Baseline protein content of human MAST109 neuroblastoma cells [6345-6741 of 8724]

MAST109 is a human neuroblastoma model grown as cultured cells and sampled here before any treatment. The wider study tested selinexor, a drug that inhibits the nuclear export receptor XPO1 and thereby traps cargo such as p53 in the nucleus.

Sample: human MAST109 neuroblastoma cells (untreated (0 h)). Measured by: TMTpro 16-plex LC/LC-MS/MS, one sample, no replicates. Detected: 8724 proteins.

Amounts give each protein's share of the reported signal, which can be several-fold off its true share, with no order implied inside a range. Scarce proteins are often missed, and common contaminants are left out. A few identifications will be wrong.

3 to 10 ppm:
gene,accession,name
ACBD5,Q5T8D3,Acyl-CoA-binding domain-containing protein 5
ACTR10,Q9NZ32,Actin-related protein 10
ACYP1,P07311,Acylphosphatase-1
ADAP1,O75689,Arf-GAP with dual PH domain-containing protein 1
ADAT1,Q9BUB4,tRNA-specific adenosine deaminase 1
ADAT3,Q96EY9,Probable inactive tRNA-specific adenosine deaminase-like protein 3
AGTPBP1,Q9UPW5,Cytosolic carboxypeptidase 1
AHNAK2,Q8IVF2,Protein AHNAK2
ALPG,P10696,"Alkaline phosphatase, germ cell type"
AMBRA1,Q9C0C7,Activating molecule in BECN1-regulated autophagy protein 1
AMER1,Q5JTC6,APC membrane recruitment protein 1
AMER2,Q8N7J2,APC membrane recruitment protein 2
AMIGO1,Q86WK6,Amphoterin-induced protein 1
ANGEL2,Q5VTE6,Protein angel homolog 2
APOO,Q9BUR5,MICOS complex subunit MIC26
ARHGAP39,Q9C0H5,Rho GTPase-activating protein 39
ARHGAP4,P98171,Rho GTPase-activating protein 4
ARHGEF10,O15013,Rho guanine nucleotide exchange factor 10
ARL6,Q9H0F7,ADP-ribosylation factor-like protein 6
ARMCX5,Q6P1M9,Armadillo repeat-containing X-linked protein 5
ARSB,P15848,Arylsulfatase B
ASTN2,O75129,Astrotactin-2
ATG101,Q9BSB4,Autophagy-related protein 101
ATG13,O75143,Autophagy-related protein 13
ATG9A,Q7Z3C6,Autophagy-related protein 9A
B3GAT3,O94766,Galactosylgalactosylxylosylprotein 3-beta-glucuronosyltransferase 3
B3KQ86,B3KQ86,"cDNA FLJ33098 fis, clone TRACH2000780, highly similar to Parathyroid hormone-responsiveB1 gene protein"
B4DIS5,B4DIS5,"cDNA FLJ50076, highly similar to Liprin-alpha-4"
B4DNX8,B4DNX8,"cDNA FLJ60744, moderately similar to B-cell lymphoma 9 protein"
B4DPM5,B4DPM5,"cDNA FLJ52960, highly similar to Homo sapiens selenocysteine lyase (SCLY), mRNA"
B4E0A1,B4E0A1,Toll-like receptor 9
B7Z8W3,B7Z8W3,"cDNA FLJ53272, highly similar to Homo sapiens LIM domain 7 (LMO7), mRNA"
BAP1,Q92560,Ubiquitin carboxyl-terminal hydrolase BAP1
BCL9L,Q86UU0,B-cell CLL/lymphoma 9-like protein
BEND4,Q6ZU67,BEN domain-containing protein 4
BIN3,Q9NQY0,Bridging integrator 3
BLOC1S6,Q9UL45,Biogenesis of lysosome-related organelles complex 1 subunit 6
BTBD1,Q9H0C5,BTB/POZ domain-containing protein 1
C1orf52,Q8N6N3,UPF0690 protein C1orf52
C2CD3,Q4AC94,C2 domain-containing protein 3
C2orf76,Q3KRA6,UPF0538 protein C2orf76
CAMKMT,Q7Z624,Calmodulin-lysine N-methyltransferase
CAMLG,P49069,Guided entry of tail-anchored proteins factor CAMLG
CARMIL2,Q6F5E8,"Capping protein, Arp2/3 and myosin-I linker protein 2"
CASP2,P42575,Caspase-2
CCDC138,Q96M89,Coiled-coil domain-containing protein 138
CCDC92,Q53HC0,Coiled-coil domain-containing protein 92
CCPG1,Q9ULG6,Cell cycle progression protein 1
CD276,Q5ZPR3,CD276 antigen
CD63,P08962,CD63 antigen
CDC20,Q12834,Cell division cycle protein 20 homolog
CDK16,Q00536,Cyclin-dependent kinase 16
CDK18,Q07002,Cyclin-dependent kinase 18
CDK2AP1,O14519,Cyclin-dependent kinase 2-associated protein 1
CENPI,Q92674,Centromere protein I
CENPO,Q9BU64,Centromere protein O
CEP120,Q8N960,Centrosomal protein of 120 kDa
CEP20,I3NI25,Centrosomal protein 20
CEP63,Q96MT8,Centrosomal protein of 63 kDa
CEP83,Q9Y592,Centrosomal protein of 83 kDa
CERS5,Q8N5B7,Ceramide synthase 5
CFAP410,O43822,Cilia- and flagella-associated protein 410
CHCHD4,Q8N4Q1,Mitochondrial intermembrane space import and assembly protein 40
CHID1,Q9BWS9,Chitinase domain-containing protein 1
CHKB,Q9Y259,Choline/ethanolamine kinase
CLASRP,Q8N2M8,CLK4-associating serine/arginine rich protein
CLIP3,Q96DZ5,CAP-Gly domain-containing linker protein 3
CLSTN3,Q9BQT9,Calsyntenin-3
CMTR2,Q8IYT2,Cap-specific mRNA (nucleoside-2'-O-)-methyltransferase 2
CNKSR2,Q8WXI2,Connector enhancer of kinase suppressor of ras 2
CNNM1,Q9NRU3,Metal transporter CNNM1
CNNM4,Q6P4Q7,Metal transporter CNNM4
CNPY4,Q8N129,Protein canopy homolog 4
CNTNAP1,P78357,Contactin-associated protein 1
CNTROB,Q8N137,Centrobin
COCH,O43405,Cochlin
COMMD9,Q9P000,COMM domain-containing protein 9
COQ3,Q9NZJ6,"Ubiquinone biosynthesis O-methyltransferase, mitochondrial"
COX16,Q9P0S2,"Cytochrome c oxidase assembly protein COX16 homolog, mitochondrial"
CPXM1,Q96SM3,Probable carboxypeptidase X1
CTAGE3P,Q8IX95,Putative cTAGE family member 3
CTNND2,Q9UQB3,Catenin delta-2
CXXC4,J9JIF5,CXXC-type zinc finger protein 4
CYLD,Q9NQC7,Ubiquitin carboxyl-terminal hydrolase CYLD
DBH,P09172,Dopamine beta-hydroxylase
DCAF16,Q9NXF7,DDB1- and CUL4-associated factor 16
DCAF4,Q8WV16,DDB1- and CUL4-associated factor 4
DCTD,P32321,Deoxycytidylate deaminase
DENND2B,P78524,DENN domain-containing protein 2B
DGKA,P23743,Diacylglycerol kinase alpha
DHRS13,Q6UX07,Dehydrogenase/reductase SDR family member 13
DHX32,Q7L7V1,Putative pre-mRNA-splicing factor ATP-dependent RNA helicase DHX32
DIAPH3,Q9NSV4,Protein diaphanous homolog 3
DIRAS1,O95057,GTP-binding protein Di-Ras1
DLK1,P80370,Protein delta homolog 1
DMTN,Q08495,Dematin
DNAAF2,Q9NVR5,Protein kintoun
DNAH9,Q9NYC9,Dynein axonemal heavy chain 9
DPH1,Q9BZG8,2-(3-amino-3-carboxypropyl)histidine synthase subunit 1
DRAP1,Q14919,Dr1-associated corepressor
DUSP12,Q9UNI6,Dual specificity protein phosphatase 12
DYRK2,Q92630,Dual specificity tyrosine-phosphorylation-regulated kinase 2
E5RI56,E5RI56,Skp1_POZ domain-containing protein
EBP,Q15125,"3-beta-hydroxysteroid-Delta(8),Delta(7)-isomerase"
ECHDC3,Q96DC8,"Enoyl-CoA hydratase domain-containing protein 3, mitochondrial"
EEF2K,O00418,Eukaryotic elongation factor 2 kinase
EFHC1,Q5JVL4,EF-hand domain-containing protein 1
EFNB2,P52799,Ephrin-B2
EGFLAM,Q63HQ2,Pikachurin
EHHADH,Q08426,Peroxisomal bifunctional enzyme
ENDOD1,O94919,Endonuclease domain-containing 1 protein
EOGT,Q5NDL2,EGF domain-specific O-linked N-acetylglucosamine transferase
EPHA6,Q9UF33,Ephrin type-A receptor 6
EPHB2,P29323,Ephrin type-B receptor 2
EPHX2,P34913,Bifunctional epoxide hydrolase 2
ERAP1,Q9NZ08,Endoplasmic reticulum aminopeptidase 1
ERCC1,P07992,DNA excision repair protein ERCC-1
ERI3,O43414,ERI1 exoribonuclease 3
ETAA1,Q9NY74,Ewing's tumor-associated antigen 1
EXOG,Q9Y2C4,"Nuclease EXOG, mitochondrial"
FAM110A,Q9BQ89,Protein FAM110A
FAM117B,Q6P1L5,Protein FAM117B
FAM20B,O75063,Glycosaminoglycan xylosylkinase
FAM234A,Q9H0X4,Protein FAM234A
FAM241B,Q96D05,Protein FAM241B
FAM32A,Q9Y421,Protein FAM32A
FAT3,Q8TDW7,Protocadherin Fat 3
FBRS,J3KNZ9,Probable fibrosin-1
FBXL18,Q96ME1,F-box/LRR-repeat protein 18
FBXO30,Q8TB52,F-box only protein 30
FBXW2,Q9UKT8,F-box/WD repeat-containing protein 2
FBXW8,Q8N3Y1,F-box/WD repeat-containing protein 8
FCHSD1,Q86WN1,F-BAR and double SH3 domains protein 1
FCHSD2,O94868,F-BAR and double SH3 domains protein 2
FEM1B,Q9UK73,Protein fem-1 homolog B
FER,P16591,Tyrosine-protein kinase Fer
FGD1,P98174,"FYVE, RhoGEF and PH domain-containing protein 1"
FGD3,Q5JSP0,"FYVE, RhoGEF and PH domain-containing protein 3"
FIRRM,Q9NSG2,FIGNL1-interacting regulator of recombination and mitosis
FIS1,Q9Y3D6,Mitochondrial fission 1 protein
FLJ10769,B4DQR1,NAD(P)HX dehydratase
FOSL2,P15408,Fos-related antigen 2
FOXJ3,Q9UPW0,Forkhead box protein J3
FPGT,O14772,Fucose-1-phosphate guanylyltransferase
FUCA1,P04066,Tissue alpha-L-fucosidase
GALC,P54803,Galactocerebrosidase
GALNT17,Q6IS24,Polypeptide N-acetylgalactosaminyltransferase 17
GATD1,Q8NB37,Glutamine amidotransferase-like class 1 domain-containing protein 1
GGCX,P38435,Vitamin K-dependent gamma-carboxylase
GID8,Q9NWU2,Glucose-induced degradation protein 8 homolog
GLA,P06280,Alpha-galactosidase A
GLIPR2,Q9H4G4,Golgi-associated plant pathogenesis-related protein 1
GNG4,P50150,Guanine nucleotide-binding protein G(I)/G(S)/G(O) subunit gamma-4
GOLGA7,Q7Z5G4,Golgin subfamily A member 7
GPATCH2L,Q9NWQ4,G patch domain-containing protein 2-like
GPRASP1,Q5JY77,G-protein coupled receptor-associated sorting protein 1
GREB1L,Q9C091,GREB1-like protein
GTF2H1,P32780,General transcription factor IIH subunit 1
HDDC2,Q7Z4H3,5'-deoxynucleotidase HDDC2
HECW2,Q9P2P5,E3 ubiquitin-protein ligase HECW2
HID1,Q8IV36,Protein HID1
HMGCL,P35914,"Hydroxymethylglutaryl-CoA lyase, mitochondrial"
HOXD8,P13378,Homeobox protein Hox-D8
HYI,F6UJY1,Putative hydroxypyruvate isomerase
IFT122,Q9HBG6,Intraflagellar transport protein 122 homolog
IFT20,Q8IY31,Intraflagellar transport protein 20 homolog
IFT56,A0AVF1,Intraflagellar transport protein 56
IGF1R,P08069,Insulin-like growth factor 1 receptor
IGFN1,Q86VF2,Immunoglobulin-like and fibronectin type III domain-containing protein 1
IGLON5,A6NGN9,IgLON family member 5
ILRUN,Q9H6K1,Protein ILRUN
INO80C,Q6PI98,INO80 complex subunit C
INPP5D,Q92835,"Phosphatidylinositol 3,4,5-trisphosphate 5-phosphatase 1"
INSM1,Q01101,Insulinoma-associated protein 1
INTS12,Q96CB8,Integrator complex subunit 12
INTS14,Q96SY0,Integrator complex subunit 14
INTS6L,Q5JSJ4,Integrator complex subunit 6-like
IRX5,P78411,Iroquois-class homeodomain protein IRX-5
ITGA2,P17301,Integrin alpha-2
JAK3,P52333,Tyrosine-protein kinase JAK3
KBTBD2,Q8IY47,Kelch repeat and BTB domain-containing protein 2
KIZ,Q2M2Z5,Centrosomal protein kizuna
KLHDC10,Q6PID8,Kelch domain-containing protein 10
KLHL20,Q9Y2M5,Kelch-like protein 20
LMTK3,Q96Q04,Serine/threonine-protein kinase LMTK3
LRRC1,Q9BTT6,Leucine-rich repeat-containing protein 1
LRRC41,Q15345,Leucine-rich repeat-containing protein 41
LRRC8B,Q6P9F7,Volume-regulated anion channel subunit LRRC8B
LRRTM2,O43300,Leucine-rich repeat transmembrane neuronal protein 2
MACROD1,Q9BQ69,ADP-ribose glycohydrolase MACROD1
MACROD2,A1Z1Q3,ADP-ribose glycohydrolase MACROD2
MAGEF1,Q9HAY2,Melanoma-associated antigen F1
MASTL,Q96GX5,Serine/threonine-protein kinase greatwall
MBD4,O95243,Methyl-CpG-binding domain protein 4
MED24,O75448,Mediator of RNA polymerase II transcription subunit 24
MED27,Q6P2C8,Mediator of RNA polymerase II transcription subunit 27
MED29,Q9NX70,Mediator of RNA polymerase II transcription subunit 29
MEIS1,O00470,Homeobox protein Meis1
MEIS2,O14770,Homeobox protein Meis2
MELK,Q14680,Maternal embryonic leucine zipper kinase
MEMO1,Q9Y316,Protein MEMO1
METTL1,Q9UBP6,tRNA (guanine-N(7)-)-methyltransferase
MICU2,Q8IYU8,"Calcium uptake protein 2, mitochondrial"
MIF4GD_73266275_144aa,MIF4GD_73266275_144aa,
MLF2,Q15773,Myeloid leukemia factor 2
MLST8,Q9BVC4,Target of rapamycin complex subunit LST8
MLXIP,Q9HAP2,MLX-interacting protein
MMAA,Q8IVH4,"Methylmalonic aciduria type A protein, mitochondrial"
MSRA,Q9UJ68,Mitochondrial peptide methionine sulfoxide reductase
MTERF2,Q49AM1,"Transcription termination factor 2, mitochondrial"
MTG2,Q9H4K7,Mitochondrial ribosome-associated GTPase 2
MTMR8,Q96EF0,"Phosphatidylinositol-3,5-bisphosphate 3-phosphatase MTMR8"
NAV2,Q8IVL1,Neuron navigator 2
NCOA1,Q15788,Nuclear receptor coactivator 1
NECTIN3,Q9NQS3,Nectin-3
NEIL2,Q969S2,Endonuclease 8-like 2
NELL2,Q99435,Protein kinase C-binding protein NELL2
NFAT5,O94916,Nuclear factor of activated T-cells 5
NFKB1,P19838,Nuclear factor NF-kappa-B p105 subunit
NGRN,Q9NPE2,Neugrin
NLGN4X,Q8N0W4,"Neuroligin-4, X-linked"
NOL12,Q9UGY1,Nucleolar protein 12
NOP16,Q9Y3C1,Nucleolar protein 16
NR2C1,P13056,Nuclear receptor subfamily 2 group C member 1
NSMAF,Q92636,Protein FAN
NT5C1A,Q9BXI3,Cytosolic 5'-nucleotidase 1A
NTHL1,H3BPD5,Endonuclease III-like protein 1
NUBP1,P53384,Cytosolic Fe-S cluster assembly factor NUBP1
OAS3,Q9Y6K5,2'-5'-oligoadenylate synthase 3
OBSCN,A6NGQ3,Obscurin
OSGEPL1,Q9H4B0,"tRNA N6-adenosine threonylcarbamoyltransferase, mitochondrial"
PACSIN3,Q9UKS6,Protein kinase C and casein kinase substrate in neurons protein 3
PARL,Q9H300,"Presenilin-associated rhomboid-like protein, mitochondrial"
PARP10,Q53GL7,Protein mono-ADP-ribosyltransferase PARP10
PARP16,Q8N5Y8,Protein mono-ADP-ribosyltransferase PARP16
PCDH17,O14917,Protocadherin-17
PCNX3,Q9H6A9,Pecanex-like protein 3
PEDS1,A5PLL7,Plasmanylethanolamine desaturase 1
PHACTR3,Q96KR7,Phosphatase and actin regulator 3
PHLDA3,Q9Y5J5,Pleckstrin homology-like domain family A member 3
PI4K2B,Q8TCG2,Phosphatidylinositol 4-kinase type 2-beta
PIANP,Q8IYJ0,PILR alpha-associated neural protein
PIAS3,Q9Y6X2,E3 SUMO-protein ligase PIAS3
PIP4P2,Q8N4L2,"Type 2 phosphatidylinositol 4,5-bisphosphate 4-phosphatase"
PLEKHM2,Q8IWE5,Pleckstrin homology domain-containing family M member 2
PNPLA2,Q96AD5,Patatin-like phospholipase domain-containing protein 2
POC1B,Q8TC44,POC1 centriolar protein homolog B
POLG2,Q9UHN1,DNA polymerase subunit gamma-2
POMT2,Q9UKY4,Protein O-mannosyl-transferase 2
PPCS,Q9HAB8,Phosphopantothenate--cysteine ligase
PPFIBP2,Q8ND30,Liprin-beta-2
PPM1F,P49593,Protein phosphatase 1F
PPP1R13L,Q8WUF5,RelA-associated inhibitor
PPP1R14B,A0A024R563,"Protein phosphatase 1, regulatory (Inhibitor) subunit 14B, isoform CRA_a"
PPP2R5A,Q15172,Serine/threonine-protein phosphatase 2A 56 kDa regulatory subunit alpha isoform
PPP6R2,O75170,Serine/threonine-protein phosphatase 6 regulatory subunit 2
PRKAG1,P54619,5'-AMP-activated protein kinase subunit gamma-1
PTPRN2,Q92932,Receptor-type tyrosine-protein phosphatase N2
PTTG1,O95997,Securin
Q2XQU9,Q2XQU9,FHL2 isoform 5
Q59HE8,Q59HE8,SEC14-like protein 1
Q5ISC7,Q5ISC7,Predicted NUP98/PRRX2 fusion protein
RAB27A,P51159,Ras-related protein Rab-27A
RAB27B,O00194,Ras-related protein Rab-27B
RAB28,P51157,Ras-related protein Rab-28
RAD1,O60671,Cell cycle checkpoint protein RAD1
RAD51AP1,Q96B01,RAD51-associated protein 1
RAD51B,O15315,DNA repair protein RAD51 homolog 2
RAD51D,O75771,DNA repair protein RAD51 homolog 4
RADIL,Q96JH8,Ras-associating and dilute domain-containing protein
RASA4,O43374,Ras GTPase-activating protein 4
RASGRF1,Q13972,Ras-specific guanine nucleotide-releasing factor 1
RASSF2,P50749,Ras association domain-containing protein 2
RAZ1,Q9NZG6,SCAN-related protein RAZ1
RBL2,Q08999,Retinoblastoma-like protein 2
RBM24,Q9BX46,RNA-binding protein 24
RECQL5,O94762,ATP-dependent DNA helicase Q5
RETREG3,Q86VR2,Reticulophagy regulator 3
RFX3,P48380,Transcription factor RFX3
RGS10,O43665,Regulator of G-protein signaling 10
RGS12,O14924,Regulator of G-protein signaling 12
RGS7,P49802,Regulator of G-protein signaling 7
RHOBTB3,O94955,Rho-related BTB domain-containing protein 3
RIMS2,A0A590UK62,Regulating synaptic membrane exocytosis protein 2
RIN1,Q13671,Ras and Rab interactor 1
RIOK3,O14730,Serine/threonine-protein kinase RIO3
RMDN2,Q96LZ7,Regulator of microtubule dynamics protein 2
RMND1,Q9NWS8,Required for meiotic nuclear division protein 1 homolog
RMND5A,Q9H871,E3 ubiquitin-protein transferase RMND5A
RNASEL,Q05823,2-5A-dependent ribonuclease
RNF145,Q96MT1,RING finger protein 145
RNF181,Q9P0P0,E3 ubiquitin-protein ligase RNF181
ROR2,Q01974,Tyrosine-protein kinase transmembrane receptor ROR2
RPE,Q96AT9,Ribulose-phosphate 3-epimerase
RSAD1,Q9HA92,"Radical S-adenosyl methionine domain-containing protein 1, mitochondrial"
RSL24D1,Q9UHA3,Probable ribosome biogenesis protein RLP24
RTTN,Q86VV8,Rotatin
RWDD1,Q9H446,RWD domain-containing protein 1
SBK1,Q52WX2,Serine/threonine-protein kinase SBK1
SEC14L1,Q92503,SEC14-like protein 1
SELENON,Q9NZV5,Selenoprotein N
SENP2,Q9HC62,Sentrin-specific protease 2
SETD9,Q8NE22,SET domain-containing protein 9
SFXN5,Q8TD22,Sideroflexin-5
SGF29,Q96ES7,SAGA-associated factor 29
SGSM3,Q96HU1,Small G protein signaling modulator 3
SHF,H0YLM1,SH2 domain-containing adapter protein F
SIGLEC1,Q9BZZ2,Sialoadhesin
SIPA1,Q96FS4,Signal-induced proliferation-associated protein 1
SIPA1L1,O43166,Signal-induced proliferation-associated 1-like protein 1
SLC16A7,O60669,Monocarboxylate transporter 2
SLC25A14,O95258,Brain mitochondrial carrier protein 1
SLC38A2,Q96QD8,Sodium-coupled neutral amino acid symporter 2
SLITRK5,O94991,SLIT and NTRK-like protein 5
SNAPC4,Q5SXM2,snRNA-activating protein complex subunit 4
SOBP,A7XYQ1,Sine oculis-binding protein homolog
SOX4,Q06945,Transcription factor SOX-4
SSX2IP,Q9Y2D8,Afadin- and alpha-actinin-binding protein
ST6GAL1,P15907,"Beta-galactoside alpha-2,6-sialyltransferase 1"
STAM2,O75886,Signal transducing adapter molecule 2
STRA6,Q9BX79,Receptor for retinol uptake STRA6
STX17,P56962,Syntaxin-17
SYNE1,Q8NF91,Nesprin-1
SYNE3,Q6ZMZ3,Nesprin-3
TAB1,Q15750,TGF-beta-activated kinase 1 and MAP3K7-binding protein 1
TADA2A,O75478,Transcriptional adapter 2-alpha
TAF2,Q6P1X5,Transcription initiation factor TFIID subunit 2
TBC1D25,Q3MII6,TBC1 domain family member 25
TBXAS1,P24557,Thromboxane-A synthase
TENT2,Q6PIY7,Poly(A) RNA polymerase GLD2
TES,Q9UGI8,Testin
TFB1M,Q8WVM0,"Dimethyladenosine transferase 1, mitochondrial"
TGFBI,Q15582,Transforming growth factor-beta-induced protein ig-h3
THAP1,Q9NVV9,THAP domain-containing protein 1
TIMMDC1,Q9NPL8,"Complex I assembly factor TIMMDC1, mitochondrial"
TINF2,Q9BSI4,TERF1-interacting nuclear factor 2
TMEM11,P17152,"Transmembrane protein 11, mitochondrial"
TMEM160,Q9NX00,Transmembrane protein 160
TMEM192,Q8IY95,Transmembrane protein 192
TMEM205,Q6UW68,Transmembrane protein 205
TMEM209,Q96SK2,Transmembrane protein 209
TMEM223,A0PJW6,Transmembrane protein 223
TMEM263,Q8WUH6,Transmembrane protein 263
TMEM70,Q9BUB7,"Transmembrane protein 70, mitochondrial"
TP53I11,O14683,Tumor protein p53-inducible protein 11
TPGS1,Q6ZTW0,Tubulin polyglutamylase complex subunit 1
TPGS2,Q68CL5,Tubulin polyglutamylase complex subunit 2
TRAF3IP1,Q8TDR0,TRAF3-interacting protein 1
TRAPPC6A,O75865,Trafficking protein particle complex subunit 6A
TRIM11,Q96F44,E3 ubiquitin-protein ligase TRIM11
TRIM36,Q9NQ86,E3 ubiquitin-protein ligase TRIM36
TRPM7,Q96QT4,Transient receptor potential cation channel subfamily M member 7
TSTD2,Q5T7W7,Thiosulfate sulfurtransferase/rhodanese-like domain-containing protein 2
TTC19,Q6DKK2,"Tetratricopeptide repeat protein 19, mitochondrial"
TTC8,Q8TAM2,Tetratricopeptide repeat protein 8
TTI2,Q6NXR4,TELO2-interacting protein 2
TTYH3,Q9C0H2,Protein tweety homolog 3
TUBGCP6,Q96RT7,Gamma-tubulin complex component 6
UBE2D3,P61077,Ubiquitin-conjugating enzyme E2 D3
UBE3B,Q7Z3V4,Ubiquitin-protein ligase E3B
UBN2,Q6ZU65,Ubinuclein-2
UBTD2,Q8WUN7,Ubiquitin domain-containing protein 2
uc001vdk.2,uc001vdk.2,"Homo sapiens CTAGE family, member 10, pseudogene (CTAGE10P), non-coding RNA."
USH2A,O75445,Usherin
USP33,Q8TEY7,Ubiquitin carboxyl-terminal hydrolase 33
USP38,Q8NB14,Ubiquitin carboxyl-terminal hydrolase 38
WASHC3,Q9Y3C0,WASH complex subunit 3
WDR25,Q64LD2,WD repeat-containing protein 25
WDR6,Q9NNW5,tRNA (34-2'-O)-methyltransferase regulator WDR6
WHR1,P49842,Winged helix repair factor 1
XIAP,P98170,E3 ubiquitin-protein ligase XIAP
XYLT1,Q86Y38,Xylosyltransferase 1
YRDC,Q86U90,Threonylcarbamoyl-AMP synthase
ZBTB17,Q13105,Zinc finger and BTB domain-containing protein 17
ZBTB48,P10074,Zinc finger and BTB domain-containing protein 48
ZEB2,O60315,Zinc finger E-box-binding homeobox 2
ZFP64,Q9NTW7,Zinc finger protein 64
ZKSCAN3,Q9BRR0,Zinc finger protein with KRAB and SCAN domains 3
ZNF12,P17014,Zinc finger protein 12
ZNF143,P52747,Zinc finger protein 143
ZNF275,Q9NSD4,Zinc finger protein 275
ZNF286B,P0CG31,Putative zinc finger protein 286B
ZNF3,P17036,Zinc finger protein 3
ZNF35,P13682,Zinc finger protein 35
ZNF397,Q8NF99,Zinc finger protein 397
ZNF423,Q2M1K9,Zinc finger protein 423
ZNF518B,Q9C0D4,Zinc finger protein 518B
ZNF540,Q8NDQ6,Zinc finger protein 540
ZNF557,Q8N988,Zinc finger protein 557
ZNF646,O15015,Zinc finger protein 646
ZNF652,Q9Y2D9,Zinc finger protein 652
ZNF668,Q96K58,Zinc finger protein 668
ZNF77,Q15935,Zinc finger protein 77
ZNF777,Q9ULD5,Zinc finger protein 777
ZNFX1,Q9P2E3,NFX1-type zinc finger-containing protein 1
ZSCAN30,Q86W11,Zinc finger and SCAN domain-containing protein 30
ZSWIM3,Q96MP5,Zinc finger SWIM domain-containing protein 3